TG 18:0_35:1

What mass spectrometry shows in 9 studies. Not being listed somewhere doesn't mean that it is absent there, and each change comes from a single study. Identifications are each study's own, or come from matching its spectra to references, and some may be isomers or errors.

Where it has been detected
* blood plasma (Homo sapiens): 3 studies
* blood serum (Homo sapiens): 1 study
* umbilical cord blood plasma (Homo sapiens): 1 study
* MCF-7 cells (Homo sapiens): 1 study
* T-47D cells (Homo sapiens): 1 study
* A549 cells (Homo sapiens): 1 study
* bone marrow-derived macrophages (Mus musculus): 1 study
* liver (Mus musculus): 1 study

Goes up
* bone marrow-derived macrophages from male C57BL/6J mice; acetylated LDL preload vs untreated: 4× (n=4)
* bone marrow-derived macrophages from male C57BL/6J mice; TLR2 ligand (48 h) vs untreated: 1.8× (n=4)
* bone marrow-derived macrophages from male C57BL/6J mice; TLR3 ligand (48 h) vs untreated: 19× (n=4)
* bone marrow-derived macrophages from male C57BL/6J mice; TLR4 ligand (48 h) vs untreated: 36× (n=4); this study has 5 more such comparisons
* bone marrow-derived macrophages differentiated in culture from C57BL/6J mice; TLR3 ligand (24 h) vs untreated: 2.4× (n=4)
* bone marrow-derived macrophages differentiated in culture from C57BL/6J mice; TLR4 ligand (24 h) vs untreated: 3.2× (n=4)
* bone marrow-derived macrophages differentiated in culture from C57BL/6J mice; TLR2 ligand (48 h) vs untreated: 2.3× (n=4)
* bone marrow-derived macrophages differentiated in culture from C57BL/6J mice; TLR3 ligand (48 h) vs untreated: 9× (n=4); this study has 3 more such comparisons
* bone marrow-derived macrophages from C57BL/6J mice; TLR2 ligand (48 h) vs untreated, wild type: 3.1× (n=4)
* bone marrow-derived macrophages from C57BL/6J mice; TLR3 ligand (48 h) vs untreated, wild type: 9.5× (n=3)
* bone marrow-derived macrophages from C57BL/6J mice; TLR4 ligand (48 h) vs untreated, wild type: 17× (n=4)
* bone marrow-derived macrophages from C57BL/6J mice; TLR2 ligand (48 h) vs untreated, TRIF knockout: 3× (n=4); this study has 2 more such comparisons
* bone marrow-derived macrophages from C57BL/6J mice; TLR2 ligand (48 h) vs untreated: 3.2× (n=4)
* bone marrow-derived macrophages from C57BL/6J mice; TLR3 ligand (48 h) vs untreated: 23× (n=4)
* bone marrow-derived macrophages from C57BL/6J mice; TLR4 ligand (48 h) vs untreated: 17× (n=4)
* bone marrow-derived macrophages from C57BL/6J mice; TLR7 ligand (48 h) vs untreated: 13× (n=4); this study has 2 more such comparisons
* bone marrow-derived macrophages from C57BL/6J mice, wild-type; interferon-beta vs untreated: 2× (n=4)
* bone marrow-derived macrophages from C57BL/6J mice, wild-type; interferon-gamma vs untreated: 1.9× (n=4)
* bone marrow-derived macrophages from C57BL/6J mice, wild-type; TLR3 ligand vs untreated: 11× (n=4)
* bone marrow-derived macrophages from C57BL/6J mice, wild-type; TLR4 ligand vs untreated: 11× (n=4); this study has 4 more such comparisons
* liver of adult male mice; chronic 10% CCl4 vs olive oil control: 1.9× (n=6)
* human MCF-7 breast cancer cells; giredestrant (1 nM, 7 days) vs DMSO: 2.3× (n=4)
* human MCF-7 breast cancer cells; palbociclib (200 nM, 7 days) vs DMSO: 2.1× (n=4)
* human MCF-7 breast cancer cells; giredestrant plus palbociclib (7 days) vs DMSO: 6× (n=4)

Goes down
* human A549 lung cancer cells with doxycycline-inducible NRF2 shRNA and rescue construct; doxycycline vs no doxycycline, luciferase construct: 1.8× (n=4)
* human T-47D breast cancer cells; giredestrant plus palbociclib (7 days) vs DMSO: 1.6× (n=4)